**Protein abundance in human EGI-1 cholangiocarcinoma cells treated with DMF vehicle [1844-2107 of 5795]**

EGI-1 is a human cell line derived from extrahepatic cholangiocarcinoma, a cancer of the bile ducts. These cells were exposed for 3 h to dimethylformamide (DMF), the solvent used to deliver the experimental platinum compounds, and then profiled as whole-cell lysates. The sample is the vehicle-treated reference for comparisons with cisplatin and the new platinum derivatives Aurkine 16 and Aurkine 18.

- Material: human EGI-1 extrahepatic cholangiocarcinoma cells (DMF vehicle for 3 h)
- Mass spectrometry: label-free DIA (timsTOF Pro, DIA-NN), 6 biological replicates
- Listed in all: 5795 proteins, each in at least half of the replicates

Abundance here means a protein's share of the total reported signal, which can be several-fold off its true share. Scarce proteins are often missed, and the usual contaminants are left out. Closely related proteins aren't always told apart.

1844. RRP9 – U3 small nucleolar RNA-interacting protein 2: 98 ppm
1845. MPDU1 – Mannose-P-dolichol utilization defect 1 protein: 98 ppm
1846. AKR1C3 – Aldo-keto reductase family 1 member C3: 98 ppm
1847. AARSD1 – Alanyl-tRNA editing protein Aarsd1: 98 ppm
1848. XPOT – Exportin-T: 98 ppm
1849. RRP15 – RRP15-like protein: 98 ppm
1850. LCMT1 – Leucine carboxyl methyltransferase 1: 98 ppm
1851. CLPX – ATP-dependent clpX-like chaperone, mitochondrial: 97 ppm
1852. TWF2 – Twinfilin-2: 97 ppm
1853. LCLAT1 – Lysocardiolipin acyltransferase 1: 97 ppm
1854. PRMT3 – Protein arginine N-methyltransferase 3: 97 ppm
1855. CSNK2A2 – Casein kinase II subunit alpha': 97 ppm
1856. SYNE2 – Nesprin-2: 97 ppm
1857. DPM1 – Dolichol-phosphate mannosyltransferase subunit 1: 97 ppm
1858. DBI – Acyl-CoA-binding protein: 97 ppm
1859. RRP1 – Ribosomal RNA processing protein 1 homolog A: 97 ppm
1860. TUBG1 – Tubulin gamma-1 chain: 97 ppm
1861. ACAA1 – 3-ketoacyl-CoA thiolase, peroxisomal: 97 ppm
1862. TRAPPC3 – Trafficking protein particle complex subunit 3: 97 ppm
1863. STXBP2 – Syntaxin-binding protein 2: 97 ppm
1864. HGH1 – Protein HGH1 homolog: 97 ppm
1865. CD151 – CD151 antigen: 96 ppm
1866. GOLGA2 – Golgin subfamily A member 2: 96 ppm
1867. CSNK2B – Casein kinase II subunit beta: 96 ppm
1868. IFT25 – Intraflagellar transport protein 25 homolog: 96 ppm
1869. METAP1 – Methionine aminopeptidase 1: 96 ppm
1870. TMA7 – Translation machinery-associated protein 7: 96 ppm
1871. CIAO1 – Probable cytosolic iron-sulfur protein assembly protein CIAO1: 96 ppm
1872. PSIP1 – PC4 and SFRS1-interacting protein: 96 ppm
1873. CMBL – Carboxymethylenebutenolidase homolog: 96 ppm
1874. ACSF2 – Medium-chain acyl-CoA ligase ACSF2, mitochondrial: 96 ppm
1875. TBL1XR1 – F-box-like/WD repeat-containing protein TBL1XR1: 96 ppm
1876. EML4 – Echinoderm microtubule-associated protein-like 4: 96 ppm
1877. LIG3 – DNA ligase 3: 96 ppm
1878. PRPH – Peripherin: 96 ppm, seen in 5 of 6
1879. REPS1 – RalBP1-associated Eps domain-containing protein 1: 96 ppm
1880. DCTN3 – Dynactin subunit 3: 96 ppm
1881. EIF2B5 – Translation initiation factor eIF2B subunit epsilon: 96 ppm
1882. NSF – Vesicle-fusing ATPase: 96 ppm
1883. ARL8B – ADP-ribosylation factor-like protein 8B: 96 ppm
1884. HUWE1 – E3 ubiquitin-protein ligase HUWE1: 96 ppm
1885. COG4 – Conserved oligomeric Golgi complex subunit 4: 96 ppm
1886. PPP5C – Serine/threonine-protein phosphatase 5: 96 ppm
1887. B2M – Beta-2-microglobulin: 95 ppm
1888. PRKRA – Interferon-inducible double-stranded RNA-dependent protein kinase activator A: 95 ppm
1889. SNAP29 – Synaptosomal-associated protein 29: 95 ppm
1890. GYG1 – Glycogenin-1: 95 ppm
1891. GATD1 – Glutamine amidotransferase-like class 1 domain-containing protein 1: 95 ppm
1892. CYB5A – Cytochrome b5: 95 ppm
1893. NHP2 – H/ACA ribonucleoprotein complex subunit 2: 95 ppm
1894. PRPF6 – Pre-mRNA-processing factor 6: 95 ppm
1895. CASP3 – Caspase-3: 95 ppm
1896. REEP5 – Receptor expression-enhancing protein 5: 95 ppm
1897. HSDL2 – Hydroxysteroid dehydrogenase-like protein 2: 95 ppm
1898. PWP2 – Periodic tryptophan protein 2 homolog: 95 ppm
1899. KIDINS220 – Kinase D-interacting substrate of 220 kDa: 95 ppm
1900. NRDC – Nardilysin: 94 ppm
1901. GTPBP1 – GTP-binding protein 1: 94 ppm
1902. SULT1A3/SULT1A4 – Sulfotransferase 1A3: 94 ppm
1903. TAP2 – Antigen peptide transporter 2: 94 ppm
1904. PFDN5 – Prefoldin subunit 5: 94 ppm
1905. CD55 – Complement decay-accelerating factor: 94 ppm
1906. RAB3GAP1 – Rab3 GTPase-activating protein catalytic subunit: 94 ppm
1907. PRRC1 – Protein PRRC1: 94 ppm
1908. QPRT – Nicotinate-nucleotide pyrophosphorylase [carboxylating]: 94 ppm
1909. ARHGAP17 – Rho GTPase-activating protein 17: 93 ppm
1910. COIL – Coilin: 93 ppm
1911. TXLNA – Alpha-taxilin: 93 ppm
1912. MMS19 – MMS19 nucleotide excision repair protein homolog: 93 ppm
1913. OSTF1 – Osteoclast-stimulating factor 1: 93 ppm
1914. ERH – Enhancer of rudimentary homolog: 93 ppm
1915. UBAP2 – Ubiquitin-associated protein 2: 93 ppm
1916. ZCCHC8 – Zinc finger CCHC domain-containing protein 8: 93 ppm
1917. KIFBP – KIF-binding protein: 93 ppm
1918. APOBEC3C – DNA dC->dU-editing enzyme APOBEC-3C: 93 ppm
1919. CLINT1 – Clathrin interactor 1: 93 ppm
1920. MMP14 – Matrix metalloproteinase-14: 93 ppm
1921. UBTF – Nucleolar transcription factor 1: 93 ppm
1922. EI24 – Etoposide-induced protein 2.4 homolog: 93 ppm
1923. COPS5 – COP9 signalosome complex subunit 5: 93 ppm
1924. PPP4C – Serine/threonine-protein phosphatase 4 catalytic subunit: 93 ppm
1925. ASCC3 – Activating signal cointegrator 1 complex subunit 3: 93 ppm
1926. PTK7 – Inactive tyrosine-protein kinase 7: 93 ppm
1927. STK4 – Serine/threonine-protein kinase 4: 92 ppm
1928. GOLPH3 – Golgi phosphoprotein 3: 92 ppm
1929. PPFIBP1 – Liprin-beta-1: 92 ppm
1930. LUC7L3 – Luc7-like protein 3: 92 ppm
1931. CZIB – CXXC motif containing zinc binding protein: 92 ppm
1932. ATP2B1 – Plasma membrane calcium-transporting ATPase 1: 92 ppm
1933. PC – Pyruvate carboxylase, mitochondrial: 92 ppm
1934. HDAC1 – Histone deacetylase 1: 92 ppm
1935. FKBP15 – FK506-binding protein 15: 92 ppm
1936. ITPA – Inosine triphosphate pyrophosphatase: 92 ppm
1937. GAPVD1 – GTPase-activating protein and VPS9 domain-containing protein 1: 92 ppm
1938. MYLK – Myosin light chain kinase, smooth muscle: 92 ppm
1939. SLC44A1 – Choline transporter-like protein 1: 92 ppm
1940. NFKBIB – NF-kappa-B inhibitor beta: 92 ppm
1941. CUL2 – Cullin-2: 92 ppm
1942. PNPT1 – Polyribonucleotide nucleotidyltransferase 1, mitochondrial: 92 ppm
1943. TTK – Dual specificity protein kinase TTK: 92 ppm
1944. EVPL – Envoplakin: 92 ppm
1945. NCSTN – Nicastrin: 92 ppm
1946. CAMK2G – Calcium/calmodulin-dependent protein kinase type II subunit gamma: 92 ppm
1947. EMC1 – ER membrane protein complex subunit 1: 92 ppm
1948. DAP3 – Small ribosomal subunit protein mS29: 92 ppm
1949. CHERP – Calcium homeostasis endoplasmic reticulum protein: 91 ppm
1950. RELA – Transcription factor p65: 91 ppm
1951. PFDN1 – Prefoldin subunit 1: 91 ppm
1952. SF3B4 – Splicing factor 3B subunit 4: 91 ppm
1953. EPS8L1 – Epidermal growth factor receptor kinase substrate 8-like protein 1: 91 ppm
1954. SETD7 – Histone-lysine N-methyltransferase SETD7: 91 ppm
1955. ABHD12 – Lysophosphatidylserine lipase ABHD12: 91 ppm
1956. GBF1 – Golgi-specific brefeldin A-resistance guanine nucleotide exchange factor 1: 91 ppm
1957. PIP4K2C – Phosphatidylinositol 5-phosphate 4-kinase type-2 gamma: 91 ppm
1958. UBFD1 – Ubiquitin domain-containing protein UBFD1: 91 ppm
1959. GYS1 – Glycogen [starch] synthase, muscle: 91 ppm
1960. MACF1 – Microtubule-actin cross-linking factor 1, isoforms 1/2/3/4/5: 91 ppm
1961. HERC4 – Probable E3 ubiquitin-protein ligase HERC4: 91 ppm
1962. DEGS1 – Sphingolipid delta(4)-desaturase DES1: 91 ppm
1963. RPP30 – Ribonuclease P protein subunit p30: 91 ppm
1964. PPM1B – Protein phosphatase 1B: 91 ppm
1965. YTHDF3 – YTH domain-containing family protein 3: 91 ppm
1966. EPHX1 – Epoxide hydrolase 1: 91 ppm
1967. FKBP2 – Peptidyl-prolyl cis-trans isomerase FKBP2: 91 ppm
1968. CHTOP – Chromatin target of PRMT1 protein: 91 ppm
1969. GRWD1 – Glutamate-rich WD repeat-containing protein 1: 91 ppm
1970. MSH2 – DNA mismatch repair protein Msh2: 91 ppm
1971. TBCB – Tubulin-folding cofactor B: 91 ppm
1972. ARFGAP2 – ADP-ribosylation factor GTPase-activating protein 2: 90 ppm
1973. IPO8 – Importin-8: 90 ppm
1974. NT5C3A – Cytosolic 5'-nucleotidase 3A: 90 ppm
1975. DDX10 – Probable ATP-dependent RNA helicase DDX10: 90 ppm
1976. AP1M1 – AP-1 complex subunit mu-1: 90 ppm
1977. LDAH – Lipid droplet-associated hydrolase: 90 ppm
1978. RPA2 – Replication protein A 32 kDa subunit: 90 ppm
1979. TCAF1 – TRPM8 channel-associated factor 1: 90 ppm
1980. GMPPA – Mannose-1-phosphate guanylyltransferase regulatory subunit alpha: 90 ppm
1981. ADPRS – ADP-ribosylhydrolase ARH3: 90 ppm
1982. ATG7 – Ubiquitin-like modifier-activating enzyme ATG7: 90 ppm
1983. PUS7 – Pseudouridylate synthase 7 homolog: 90 ppm
1984. ARL2 – ADP-ribosylation factor-like protein 2: 90 ppm
1985. OGT – UDP-N-acetylglucosamine--peptide N-acetylglucosaminyltransferase 110 kDa subunit: 90 ppm
1986. ETHE1 – Persulfide dioxygenase ETHE1, mitochondrial: 90 ppm
1987. SMARCA4 – SWI/SNF-related matrix-associated actin-dependent regulator of chromatin subfamily A member 4: 90 ppm
1988. RAP1BL/RAP1B – Ras-related protein Rap-1b-like protein: 90 ppm
1989. FAM114A1 – Protein NOXP20: 90 ppm
1990. CHCHD3 – MICOS complex subunit MIC19: 90 ppm
1991. GNS – N-acetylglucosamine-6-sulfatase: 90 ppm
1992. RPS6KA4 – Ribosomal protein S6 kinase alpha-4: 89 ppm
1993. NT5C2 – Cytosolic purine 5'-nucleotidase: 89 ppm
1994. JMJD6 – Bifunctional arginine demethylase and lysyl-hydroxylase JMJD6: 89 ppm
1995. COA3 – Cytochrome c oxidase assembly factor 3 homolog, mitochondrial: 89 ppm
1996. LSG1 – Large subunit GTPase 1 homolog: 89 ppm
1997. PYCR3 – Pyrroline-5-carboxylate reductase 3: 89 ppm
1998. NUP133 – Nuclear pore complex protein Nup133: 89 ppm
1999. GATAD2A – Transcriptional repressor p66-alpha: 89 ppm
2000. CDC42BPB – Serine/threonine-protein kinase MRCK beta: 89 ppm
2001. RABL6 – Rab-like protein 6: 89 ppm
2002. PI4K2A – Phosphatidylinositol 4-kinase type 2-alpha: 89 ppm
2003. SKIC2 – Superkiller complex protein 2: 89 ppm
2004. LPP – Lipoma-preferred partner: 89 ppm
2005. DNAJA3 – DnaJ homolog subfamily A member 3, mitochondrial: 89 ppm
2006. NCBP2 – Nuclear cap-binding protein subunit 2: 89 ppm
2007. PRRC2C – Protein PRRC2C: 89 ppm
2008. LRRC40 – Leucine-rich repeat-containing protein 40: 89 ppm
2009. RHOT2 – Mitochondrial Rho GTPase 2: 89 ppm
2010. WDR6 – tRNA (34-2'-O)-methyltransferase regulator WDR6: 89 ppm
2011. HIP1R – Huntingtin-interacting protein 1-related protein: 89 ppm
2012. DNTTIP2 – Deoxynucleotidyltransferase terminal-interacting protein 2: 89 ppm
2013. TOE1 – Target of EGR1 protein 1: 89 ppm
2014. PDCD11 – Protein RRP5 homolog: 89 ppm
2015. RRAS – Ras-related protein R-Ras: 89 ppm
2016. MTCH1 – Mitochondrial carrier homolog 1: 89 ppm
2017. ALDH1A3 – Retinaldehyde dehydrogenase 3: 89 ppm
2018. STAT6 – Signal transducer and activator of transcription 6: 88 ppm
2019. CBX5 – Chromobox protein homolog 5: 88 ppm
2020. NUP50 – Nuclear pore complex protein Nup50: 88 ppm
2021. RALA – Ras-related protein Ral-A: 88 ppm
2022. PRRC2A – Protein PRRC2A: 88 ppm
2023. EIF2B3 – Translation initiation factor eIF2B subunit gamma: 88 ppm
2024. DNAJC10 – DnaJ homolog subfamily C member 10: 88 ppm
2025. CXorf38 – Uncharacterized protein CXorf38: 88 ppm
2026. USP13 – Ubiquitin carboxyl-terminal hydrolase 13: 88 ppm
2027. GHITM – Growth hormone-inducible transmembrane protein: 88 ppm
2028. UTP3 – Something about silencing protein 10: 88 ppm
2029. FAM162A – Protein FAM162A: 88 ppm
2030. UBR4 – E3 ubiquitin-protein ligase UBR4: 88 ppm
2031. WBP11 – WW domain-binding protein 11: 88 ppm
2032. GPS1 – COP9 signalosome complex subunit 1: 88 ppm
2033. SSH3 – Protein phosphatase Slingshot homolog 3: 88 ppm
2034. TSFM – Elongation factor Ts, mitochondrial: 88 ppm
2035. HEATR3 – HEAT repeat-containing protein 3: 88 ppm
2036. CAVIN3 – Caveolae-associated protein 3: 88 ppm
2037. NELFA – Negative elongation factor A: 88 ppm
2038. NDUFS2 – NADH dehydrogenase [ubiquinone] iron-sulfur protein 2, mitochondrial: 88 ppm
2039. RAVER1 – Ribonucleoprotein PTB-binding 1: 87 ppm
2040. KIF22 – Kinesin-like protein KIF22: 87 ppm
2041. SNRPB2 – U2 small nuclear ribonucleoprotein B'': 87 ppm
2042. EIF4E2 – Eukaryotic translation initiation factor 4E type 2: 87 ppm
2043. ITPRID2 – Protein ITPRID2: 87 ppm
2044. MADD – MAP kinase-activating death domain protein: 87 ppm
2045. HSPB1 – Heat shock protein beta-1: 87 ppm
2046. DOHH – Deoxyhypusine hydroxylase: 87 ppm
2047. ZC3H14 – Zinc finger CCCH domain-containing protein 14: 87 ppm
2048. PRPSAP1 – Phosphoribosyl pyrophosphate synthase-associated protein 1: 87 ppm
2049. FAM83H – Protein FAM83H: 87 ppm
2050. BLTP3A – Bridge-like lipid transfer protein family member 3A: 87 ppm
2051. TACC3 – Transforming acidic coiled-coil-containing protein 3: 86 ppm
2052. PWP1 – Periodic tryptophan protein 1 homolog: 86 ppm
2053. PSMD10 – 26S proteasome non-ATPase regulatory subunit 10: 86 ppm
2054. SSU72 – RNA polymerase II subunit A C-terminal domain phosphatase SSU72: 86 ppm
2055. PPP1R2 – Protein phosphatase inhibitor 2: 86 ppm
2056. NELFE – Negative elongation factor E: 86 ppm
2057. MPHOSPH10 – U3 small nucleolar ribonucleoprotein protein MPP10: 86 ppm
2058. GALNT2 – Polypeptide N-acetylgalactosaminyltransferase 2: 86 ppm
2059. RAB2B – Ras-related protein Rab-2B: 86 ppm
2060. SCP2 – Sterol carrier protein 2: 86 ppm
2061. PROSER2 – Proline and serine-rich protein 2: 86 ppm
2062. MTX1 – Metaxin-1: 86 ppm
2063. PTPN11 – Tyrosine-protein phosphatase non-receptor type 11: 86 ppm
2064. CUX1 – Homeobox protein cut-like 1: 86 ppm
2065. NELFCD – Negative elongation factor C/D: 86 ppm
2066. SEC14L2 – SEC14-like protein 2: 86 ppm
2067. PAXX – Protein PAXX: 86 ppm
2068. PPID – Peptidyl-prolyl cis-trans isomerase D: 86 ppm
2069. KIF16B – Kinesin-like protein KIF16B: 86 ppm
2070. EMC2 – ER membrane protein complex subunit 2: 86 ppm
2071. PMPCB – Mitochondrial-processing peptidase subunit beta: 85 ppm
2072. STUB1 – E3 ubiquitin-protein ligase CHIP: 85 ppm
2073. GOLT1B – Vesicle transport protein GOT1B: 85 ppm
2074. IRGQ – Immunity-related GTPase family Q protein: 85 ppm
2075. ARMC6 – Armadillo repeat-containing protein 6: 85 ppm
2076. RCN2 – Reticulocalbin-2: 85 ppm
2077. DARS2 – Aspartate--tRNA ligase, mitochondrial: 85 ppm
2078. CDK11B – Cyclin-dependent kinase 11B: 85 ppm
2079. MRTFB – Myocardin-related transcription factor B: 85 ppm
2080. LACTB2 – Endoribonuclease LACTB2: 85 ppm
2081. DDX20 – Probable ATP-dependent RNA helicase DDX20: 85 ppm
2082. NUP153 – Nuclear pore complex protein Nup153: 85 ppm
2083. RER1 – Protein RER1: 85 ppm
2084. PEA15 – Astrocytic phosphoprotein PEA-15: 85 ppm
2085. UBE2Q1 – Ubiquitin-conjugating enzyme E2 Q1: 85 ppm
2086. FERMT1 – Fermitin family homolog 1: 85 ppm
2087. CSNK1D – Casein kinase I isoform delta: 85 ppm
2088. BBS1 – BBSome complex member BBS1: 84 ppm
2089. ZC3HAV1 – Zinc finger CCCH-type antiviral protein 1: 84 ppm
2090. UFL1 – E3 UFM1-protein ligase 1: 84 ppm
2091. POLR2B – DNA-directed RNA polymerase II subunit RPB2: 84 ppm
2092. MRPS17 – Small ribosomal subunit protein uS17m: 84 ppm
2093. ARFGAP1 – ADP-ribosylation factor GTPase-activating protein 1: 84 ppm
2094. PFKL – ATP-dependent 6-phosphofructokinase, liver type: 84 ppm
2095. MRPL11 – Large ribosomal subunit protein uL11m: 84 ppm
2096. HEXA – Beta-hexosaminidase subunit alpha: 84 ppm
2097. ENOPH1 – Enolase-phosphatase E1: 84 ppm
2098. FLOT1 – Flotillin-1: 84 ppm
2099. SNF8 – Vacuolar-sorting protein SNF8: 84 ppm
2100. CLPTM1 – Putative lipid scramblase CLPTM1: 83 ppm
2101. ADGRE5 – Adhesion G protein-coupled receptor E5: 83 ppm
2102. CUL3 – Cullin-3: 83 ppm
2103. SCRN1 – Secernin-1: 83 ppm
2104. NAA50 – N-alpha-acetyltransferase 50: 83 ppm
2105. FKBP9 – Peptidyl-prolyl cis-trans isomerase FKBP9: 83 ppm
2106. GPX4 – Phospholipid hydroperoxide glutathione peroxidase GPX4: 83 ppm
2107. RTF1 – RNA polymerase-associated protein RTF1 homolog: 83 ppm